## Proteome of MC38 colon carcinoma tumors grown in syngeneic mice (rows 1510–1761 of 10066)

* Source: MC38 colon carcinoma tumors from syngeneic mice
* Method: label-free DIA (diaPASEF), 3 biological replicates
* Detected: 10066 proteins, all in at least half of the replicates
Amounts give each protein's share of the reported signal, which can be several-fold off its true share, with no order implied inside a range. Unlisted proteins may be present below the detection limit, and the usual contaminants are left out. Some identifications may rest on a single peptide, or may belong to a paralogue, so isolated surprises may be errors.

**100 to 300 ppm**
Acaa2 (3-ketoacyl-CoA thiolase, mitochondrial) [Q8BWT1]; Acaca (Acetyl-CoA carboxylase 1) [Q5SWU9]; Acadsb (Short/branched chain specific acyl-CoA dehydrogenase, mitochondrial) [Q9DBL1]; Acsl1 (Long-chain-fatty-acid--CoA ligase 1) [P41216]; Actn2 (Alpha-actinin-2) [Q9JI91]; Adar (Double-stranded RNA-specific adenosine deaminase) [Q99MU3]; Aip (AH receptor-interacting protein) [O08915]; Apoo (MICOS complex subunit Mic26) [Q9DCZ4]; Aqp1 (Aquaporin-1) [Q02013]; Arpc5l (Actin-related protein 2/3 complex subunit 5-like protein) [Q9D898]; Atxn2l (Ataxin-2-like protein) [Q7TQH0]; Bcas2 (Pre-mRNA-splicing factor SPF27) [Q9D287]; Bysl (Bystin) [O54825]; Bzw2 (eIF5-mimic protein 1) [Q91VK1]; Card9 (Caspase recruitment domain-containing protein 9) [A2AIV8].
Ccdc159 (Coiled-coil domain-containing protein 159) [Q8C963]; Cdc42bpg (Serine/threonine-protein kinase MRCK gamma) [Q80UW5]; Clint1 (Clathrin interactor 1) [Q99KN9]; Cmpk1 (UMP-CMP kinase) [Q9DBP5]; Cnih4 (Protein cornichon homolog 4) [Q9CX13]; Cops2 (COP9 signalosome complex subunit 2) [P61202]; Cops4 (COP9 signalosome complex subunit 4) [O88544]; Cpd (Carboxypeptidase D) [O89001]; Csk (Tyrosine-protein kinase CSK) [P41241]; Dnajc11 (DnaJ homolog subfamily C member 11) [Q5U458]; Dnajc3 (DnaJ homolog subfamily C member 3) [Q91YW3]; Dnajc8 (DnaJ homolog subfamily C member 8) [Q6NZB0]; Dock7 (Dedicator of cytokinesis protein 7) [Q8R1A4]; Dpp3 (Dipeptidyl peptidase 3) [Q99KK7]; Drg2 (Developmentally-regulated GTP-binding protein 2) [Q9QXB9].
Eps8 (Epidermal growth factor receptor kinase substrate 8) [Q08509]; Erbb2 (Receptor tyrosine-protein kinase erbB-2) [P70424]; Exosc6 (Exosome complex component MTR3) [Q8BTW3]; Fkbp5 (Peptidyl-prolyl cis-trans isomerase FKBP5) [Q64378]; Gnaq (Guanine nucleotide-binding protein G(q) subunit alpha) [P21279]; Gng4 (Guanine nucleotide-binding protein G(I)/G(S)/G(O) subunit gamma-4) [P50153]; Gnpda1 (Glucosamine-6-phosphate deaminase 1) [O88958]; Hgsnat (Heparan-alpha-glucosaminide N-acetyltransferase) [Q3UDW8]; Hspa14 (Heat shock 70 kDa protein 14) [Q99M31]; Hspa4l (Heat shock 70 kDa protein 4L) [P48722]; Hspb3 (Heat shock protein beta-3) [Q9QZ57]; Iars2 (Isoleucine--tRNA ligase, mitochondrial) [Q8BIJ6]; Itga3 (Integrin alpha-3) [Q62470]; Kpna1 (Importin subunit alpha-5) [Q60960]; Kpna6 (Importin subunit alpha-7) [O35345].
Lemd2 (LEM domain-containing protein 2) [Q6DVA0]; Lmf1 (Lipase maturation factor 1) [Q3U3R4]; Lyn (Tyrosine-protein kinase Lyn) [P25911]; Mars1 (Methionine--tRNA ligase, cytoplasmic) [Q68FL6]; Me1 (NADP-dependent malic enzyme) [P06801]; Mob4 (MOB-like protein phocein) [Q6PEB6]; Mri1 (Methylthioribose-1-phosphate isomerase) [Q9CQT1]; Mrpl22 (Large ribosomal subunit protein uL22m) [Q8BU88]; Mrpl38 (Large ribosomal subunit protein mL38) [Q8K2M0]; Mrpl9 (Large ribosomal subunit protein bL9m) [Q99N94]; Mrps5 (Small ribosomal subunit protein uS5m) [Q99N87]; Naa10 (N-alpha-acetyltransferase 10) [Q9QY36]; Naa16 (N-alpha-acetyltransferase 16, NatA auxiliary subunit) [Q9DBB4]; Nherf1 (Na(+)/H(+) exchange regulatory cofactor NHE-RF1) [P70441]; Nrdc (Nardilysin) [Q8BHG1].
Nsa2 (Ribosome biogenesis protein NSA2 homolog) [Q9CR47]; Nucb1 (Nucleobindin-1) [Q02819]; Nudcd1 (NudC domain-containing protein 1) [Q6PIP5]; Nudt5 (ADP-sugar pyrophosphatase) [Q9JKX6]; Nup88 (Nuclear pore complex protein Nup88) [Q8CEC0]; P4ha2 (Prolyl 4-hydroxylase subunit alpha-2) [Q60716]; Pdcd6 (Programmed cell death protein 6) [P12815]; Pdhx (Pyruvate dehydrogenase protein X component, mitochondrial) [Q8BKZ9]; Pelp1 (Proline-, glutamic acid- and leucine-rich protein 1) [Q9DBD5]; Pigk (GPI-anchor transamidase) [Q9CXY9]; Polr2a (DNA-directed RNA polymerase II subunit RPB1) [P08775]; Prkag1 (5'-AMP-activated protein kinase subunit gamma-1) [O54950]; Prpf38a (Pre-mRNA-splicing factor 38A) [Q4FK66]; Prpf4 (U4/U6 small nuclear ribonucleoprotein Prp4) [Q9DAW6]; Psmc5 (26S proteasome regulatory subunit 8) [P62196].
Rab43 (Ras-related protein Rab-43) [Q8CG50]; Rab5b (Ras-related protein Rab-5B) [P61021]; Rdh11 (Retinol dehydrogenase 11) [Q9QYF1]; Rras (Ras-related protein R-Ras) [P10833]; Rrs1 (Ribosome biogenesis regulatory protein homolog) [Q9CYH6]; S100a9 (Protein S100-A9) [P31725]; Scfd1 (Sec1 family domain-containing protein 1) [Q8BRF7]; Sh3kbp1 (SH3 domain-containing kinase-binding protein 1) [Q8R550]; Spg21 (Maspardin) [Q9CQC8]; Spr (Sepiapterin reductase) [Q64105]; Srp54 (Signal recognition particle subunit SRP54) [P14576]; Srp9 (Signal recognition particle 9 kDa protein) [P49962]; Srpra (Signal recognition particle receptor subunit alpha) [Q9DBG7]; Stab1 (Stabilin-1) [Q8R4Y4]; Stat3 (Signal transducer and activator of transcription 3) [P42227].
Stub1 (E3 ubiquitin-protein ligase CHIP) [Q9WUD1]; Thop1 (Thimet oligopeptidase) [Q8C1A5]; Thy1 (Thy-1 membrane glycoprotein) [P01831]; Timm10 (Mitochondrial import inner membrane translocase subunit Tim10) [P62073]; Tmem167a (Protein kish-A) [Q9CR64]; Ttc4 (Tetratricopeptide repeat protein 4) [Q8R3H9]; Tubb1 (Tubulin beta-1 chain) [A2AQ07]; U2af1l4 (Splicing factor U2AF 26 kDa subunit) [Q8BGJ9]; Ube2v2 (Ubiquitin-conjugating enzyme E2 variant 2) [Q9D2M8]; Ugdh (UDP-glucose 6-dehydrogenase) [O70475]; Usp9x (Ubiquitin carboxyl-terminal hydrolase 9X) [P70398]; Utp4 (U3 small nucleolar RNA-associated protein 4 homolog) [Q8R2N2]; Zcchc9 (Zinc finger CCHC domain-containing protein 9) [Q8R1J3].

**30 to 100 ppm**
Abhd12 (Lysophosphatidylserine lipase ABHD12) [Q99LR1]; Acin1 (Apoptotic chromatin condensation inducer in the nucleus) [Q9JIX8]; Acp2 (Lysosomal acid phosphatase) [P24638]; Acsf2 (Medium-chain acyl-CoA ligase ACSF2, mitochondrial) [Q8VCW8]; Adam17 (Disintegrin and metalloproteinase domain-containing protein 17) [Q9Z0F8]; Adam9 (Disintegrin and metalloproteinase domain-containing protein 9) [Q61072]; Adgre1 (Adhesion G protein-coupled receptor E1) [Q61549]; Adrm1 (Proteasomal ubiquitin receptor ADRM1) [Q9JKV1]; Ag2 (Uncharacterized protein C11orf96 homolog) [Q3UPL5]; Aimp2 (Aminoacyl tRNA synthase complex-interacting multifunctional protein 2) [Q8R010]; Anks1a (Ankyrin repeat and SAM domain-containing protein 1A) [P59672]; Aox3 (Aldehyde oxidase 3) [G3X982]; Apobec3 (DNA dC->dU-editing enzyme APOBEC-3) [Q99J72]; Arf6 (ADP-ribosylation factor 6) [P62331]; Arfgef2 (Brefeldin A-inhibited guanine nucleotide-exchange protein 2) [A2A5R2]; Armc10 (Armadillo repeat-containing protein 10) [Q9D0L7]; Atp6v0a1 (V-type proton ATPase 116 kDa subunit a 1) [Q9Z1G4]; Atp6v1c1 (V-type proton ATPase subunit C 1) [Q9Z1G3]; Atp6v1h (V-type proton ATPase subunit H) [Q8BVE3]; Bola1 (BolA-like protein 1) [Q9D8S9]; Brf2 (Transcription factor IIIB 50 kDa subunit) [Q3UAW9]; Camk2d (Calcium/calmodulin-dependent protein kinase type II subunit delta) [Q6PHZ2].
Casp3 (Caspase-3) [P70677]; Casp8 (Caspase-8) [O89110]; Cbfb (Core-binding factor subunit beta) [Q08024]; Cd36 (Platelet glycoprotein 4) [Q08857]; Cd47 (Leukocyte surface antigen CD47) [Q61735]; Cers2 (Ceramide synthase 2) [Q924Z4]; Ces1d (Carboxylesterase 1D) [Q8VCT4]; Cfl2 (Cofilin-2) [P45591]; Col4a1 (Collagen alpha-1(IV) chain) [P02463]; Cope (Coatomer subunit epsilon) [O89079]; Cp (Ceruloplasmin) [Q61147]; Crebzf (CREB/ATF bZIP transcription factor) [Q91ZR3]; Crtap (Cartilage-associated protein) [Q9CYD3]; Cul2 (Cullin-2) [Q9D4H8]; Cybc1 (Cytochrome b-245 chaperone 1) [Q3TYS2]; Dab2ip (Disabled homolog 2-interacting protein) [Q3UHC7]; Dcps (m7GpppX diphosphatase) [Q9DAR7]; Ddt (D-dopachrome decarboxylase) [O35215]; Ddx42 (ATP-dependent RNA helicase DDX42) [Q810A7]; Dync1li1 (Cytoplasmic dynein 1 light intermediate chain 1) [Q8R1Q8]; Dynlrb1 (Dynein light chain roadblock-type 1) [P62627]; Eci1 (Enoyl-CoA delta isomerase 1, mitochondrial) [P42125].
Edc4 (Enhancer of mRNA-decapping protein 4) [Q3UJB9]; Eif2s3x (Eukaryotic translation initiation factor 2 subunit 3, X-linked) [Q9Z0N1]; Eif5 (Eukaryotic translation initiation factor 5) [P59325]; Elp1 (Elongator complex protein 1) [Q7TT37]; Emc8 (ER membrane protein complex subunit 8) [O70378]; Erg28 (Ergosterol biosynthetic protein 28 homolog) [Q9ERY9]; Exosc2 (Exosome complex component RRP4) [Q8VBV3]; Farsa (Phenylalanine--tRNA ligase alpha subunit) [Q8C0C7]; Fcer1g (High affinity immunoglobulin epsilon receptor subunit gamma) [P20491]; Fhl3 (Four and a half LIM domains protein 3) [Q9R059]; Gbp3 (Guanylate-binding protein 3) [Q61107]; Gdi1 (Rab GDP dissociation inhibitor alpha) [P50396]; Gfpt1 (Glutamine--fructose-6-phosphate aminotransferase [isomerizing] 1) [P47856]; Gmppb (Mannose-1-phosphate guanylyltransferase catalytic subunit beta) [Q8BTZ7]; Gnb3 (Guanine nucleotide-binding protein G(I)/G(S)/G(T) subunit beta-3) [Q61011]; Gspt1 (Eukaryotic peptide chain release factor GTP-binding subunit ERF3A) [Q8R050]; Gspt2 (Eukaryotic peptide chain release factor GTP-binding subunit ERF3B) [Q149F3]; Gusb (Beta-glucuronidase) [P12265]; Has1 (Hyaluronan synthase 1) [Q61647]; Hcls1 (Hematopoietic lineage cell-specific protein) [P49710]; Hexa (Beta-hexosaminidase subunit alpha) [P29416]; Hgs (Hepatocyte growth factor-regulated tyrosine kinase substrate) [Q99LI8].
Hs1bp3 (HCLS1-binding protein 3) [Q3TC93]; Hsd17b11 (Estradiol 17-beta-dehydrogenase 11) [Q9EQ06]; Ilk (Scaffold protein ILK) [O55222]; Kif11 (Kinesin-like protein KIF11) [Q6P9P6]; Larp7 (La-related protein 7) [Q05CL8]; Ldlr (Low-density lipoprotein receptor) [P35951]; Lsm6 (U6 snRNA-associated Sm-like protein LSm6) [P62313]; Magt1 (Dolichyl-diphosphooligosaccharide--protein glycosyltransferase subunit MAGT1) [Q9CQY5]; Map4 (Microtubule-associated protein 4) [P27546]; Mesd (LRP chaperone MESD) [Q9ERE7]; Mrpl35 (Large ribosomal subunit protein bL35m) [Q9CQL6]; Mrpl37 (Large ribosomal subunit protein mL37) [Q921S7]; Mrpl41 (Large ribosomal subunit protein mL41) [Q9CQN7]; Mrpl50 (Large ribosomal subunit protein mL50) [Q8VDT9]; Mrps15 (Small ribosomal subunit protein uS15m) [Q9DC71]; Mrps22 (Small ribosomal subunit protein mS22) [Q9CXW2]; Mrps23 (Small ribosomal subunit protein mS23) [Q8VE22]; Mrps27 (Small ribosomal subunit protein mS27) [Q8BK72]; Myef2 (Myelin expression factor 2) [Q8C854]; Ndufa11 (NADH dehydrogenase [ubiquinone] 1 alpha subcomplex subunit 11) [Q9D8B4]; Ndufb3 (NADH dehydrogenase [ubiquinone] 1 beta subcomplex subunit 3) [Q9CQZ6]; Nek7 (Serine/threonine-protein kinase Nek7) [Q9ES74].
Noc2l (Nucleolar complex protein 2 homolog) [Q9WV70]; Nucb2 (Nucleobindin-2) [P81117]; Numa1 (Nuclear mitotic apparatus protein 1) [E9Q7G0]; Nup160 (Nuclear pore complex protein Nup160) [Q9Z0W3]; Ogt (UDP-N-acetylglucosamine--peptide N-acetylglucosaminyltransferase 110 kDa subunit) [Q8CGY8]; Ostf1 (Osteoclast-stimulating factor 1) [Q62422]; Oxsr1 (Serine/threonine-protein kinase OSR1) [Q6P9R2]; Parp9 (Protein mono-ADP-ribosyltransferase PARP9) [Q8CAS9]; Pcyt1b (Choline-phosphate cytidylyltransferase B) [Q811Q9]; Pdcl3 (Phosducin-like protein 3) [Q8BVF2]; Pds5b (Sister chromatid cohesion protein PDS5 homolog B) [Q4VA53]; Pitpna (Phosphatidylinositol transfer protein alpha isoform) [P53810]; Pmm2 (Phosphomannomutase 2) [Q9Z2M7]; Polr2f (DNA-directed RNA polymerases I, II, and III subunit RPABC2) [P61219]; Ppif (Peptidyl-prolyl cis-trans isomerase F, mitochondrial) [Q99KR7]; Ppme1 (Protein phosphatase methylesterase 1) [Q8BVQ5]; Ppp2r2a (Serine/threonine-protein phosphatase 2A 55 kDa regulatory subunit B alpha isoform) [Q6P1F6]; Prkaa1 (5'-AMP-activated protein kinase catalytic subunit alpha-1) [Q5EG47]; Prkca (Protein kinase C alpha type) [P20444]; Prpf40a (Pre-mRNA-processing factor 40 homolog A) [Q9R1C7]; Prpsap2 (Phosphoribosyl pyrophosphate synthase-associated protein 2) [Q8R574]; Pygm (Glycogen phosphorylase, muscle form) [Q9WUB3].
Rab31 (Ras-related protein Rab-31) [Q921E2]; Rap1gds1 (Rap1 GTPase-GDP dissociation stimulator 1) [E9Q912]; Rbbp9 (Serine hydrolase RBBP9) [O88851]; Rfc4 (Replication factor C subunit 4) [Q99J62]; Rheb (GTP-binding protein Rheb) [Q921J2]; Rida (2-iminobutanoate/2-iminopropanoate deaminase) [P52760]; Rpf2 (Ribosome production factor 2 homolog) [Q9JJ80]; Rrm1 (Ribonucleoside-diphosphate reductase large subunit) [P07742]; Scamp4 (Secretory carrier-associated membrane protein 4) [Q9JKV5]; Sf3a2 (Splicing factor 3A subunit 2) [Q62203]; Sfxn2 (Sideroflexin-2) [Q925N2]; Slc35b2 (Adenosine 3'-phospho 5'-phosphosulfate transporter 1) [Q91ZN5]; Smc2 (Structural maintenance of chromosomes protein 2) [Q8CG48]; Smc3 (Structural maintenance of chromosomes protein 3) [Q9CW03]; Snap23 (Synaptosomal-associated protein 23) [O09044]; Snx1 (Sorting nexin-1) [Q9WV80]; Srp68 (Signal recognition particle subunit SRP68) [Q8BMA6]; Ssr2 (Translocon-associated protein subunit beta) [Q9CPW5]; Stom (Stomatin) [P54116]; Tbcd (Tubulin-specific chaperone D) [Q8BYA0]; Thoc6 (THO complex subunit 6 homolog) [Q5U4D9]; Tial1 (Nucleolysin TIAR) [P70318].
Tmem11 (Transmembrane protein 11, mitochondrial) [Q8BK08]; Tmem126a (Transmembrane protein 126A) [Q9D8Y1]; Tmem87a (Transmembrane protein 87A) [Q8BXN9]; Tomm40 (Mitochondrial import receptor subunit TOM40 homolog) [Q9QYA2]; Tra2b (Transformer-2 protein homolog beta) [P62996]; Tram1 (Translocating chain-associated membrane protein 1) [Q91V04]; Txndc12 (Thioredoxin domain-containing protein 12) [Q9CQU0]; Uba6 (Ubiquitin-like modifier-activating enzyme 6) [Q8C7R4]; Ubr5 (E3 ubiquitin-protein ligase UBR5) [Q80TP3]; Uchl5 (Ubiquitin carboxyl-terminal hydrolase isozyme L5) [Q9WUP7]; Ufd1 (Ubiquitin recognition factor in ER-associated degradation protein 1) [P70362]; Ugp2 (UTP--glucose-1-phosphate uridylyltransferase) [Q91ZJ5]; Utp6 (U3 small nucleolar RNA-associated protein 6 homolog) [Q8VCY6]; Vamp7 (Vesicle-associated membrane protein 7) [P70280]; Vbp1 (Prefoldin subunit 3) [P61759]; Yme1l1 (ATP-dependent zinc metalloprotease YME1L1) [O88967]; Ythdf3 (YTH domain-containing family protein 3) [Q8BYK6].